**Cavia porcellus PCMT1 (Protein-L-isoaspartate O-methyltransferase)**

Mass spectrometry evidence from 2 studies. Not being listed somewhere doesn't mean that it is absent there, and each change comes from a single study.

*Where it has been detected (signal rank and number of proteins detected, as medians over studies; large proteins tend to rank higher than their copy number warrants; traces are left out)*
- choroid | no. 600 of 6700 (1 study)
- sclera | no. 700 of 6100 (1 study)
- cochlea | no. 390 of 1300 (1 study)
- retina | no. 1100 of 6600 (1 study)